== DG 16:0_17:1 ==

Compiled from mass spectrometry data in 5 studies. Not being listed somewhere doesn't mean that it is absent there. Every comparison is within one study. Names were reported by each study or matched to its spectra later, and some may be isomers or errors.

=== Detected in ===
* 17CM98 cells (Canis lupus familiaris)  1 study
* Abram cells (Canis lupus familiaris)  1 study
* Angus cells (Canis lupus familiaris)  1 study
* Bliley cells (Canis lupus familiaris)  1 study
* C2 cells (Canis lupus familiaris)  1 study
* CML10C2 cells (Canis lupus familiaris)  1 study
* CML6M cells (Canis lupus familiaris)  1 study
* CMT12 cells (Canis lupus familiaris)  1 study
* CMT27 cells (Canis lupus familiaris)  1 study
* CTAC cells (Canis lupus familiaris)  1 study
* Cindy-HSA cells (Canis lupus familiaris)  1 study
* D17 cells (Canis lupus familiaris)  1 study
* DH82 cells (Canis lupus familiaris)  1 study
* Den-HSA cells (Canis lupus familiaris)  1 study
* Gracie cells (Canis lupus familiaris)  1 study
* HMPOS cells (Canis lupus familiaris)  1 study
* Jones cells (Canis lupus familiaris)  1 study
* Kinsey cells (Canis lupus familiaris)  1 study
* McKinley cells (Canis lupus familiaris)  1 study
* Moresco cells (Canis lupus familiaris)  1 study
* Nike cells (Canis lupus familiaris)  1 study
* OS24 cells (Canis lupus familiaris)  1 study
* OSA8 cells (Canis lupus familiaris)  1 study
* PARKS cells (Canis lupus familiaris)  1 study
* SB cells (Canis lupus familiaris)  1 study
* STSA-1 cells (Canis lupus familiaris)  1 study
* Tyler1 cells (Canis lupus familiaris)  1 study
* Tyler2 cells (Canis lupus familiaris)  1 study
* Yamane cells (Canis lupus familiaris)  1 study
* HEK293 cells (Homo sapiens)  1 study
* white adipose tissue (Mus musculus)  1 study
* inguinal adipose tissue (Mus musculus)  1 study
* perigonadal adipose tissue (Mus musculus)  1 study
* liver (Mus musculus)  1 study
* liver tumor (Mus musculus)  1 study

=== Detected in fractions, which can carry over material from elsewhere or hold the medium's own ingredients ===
* skeletal muscle, mitochondria (Mus musculus)  1 study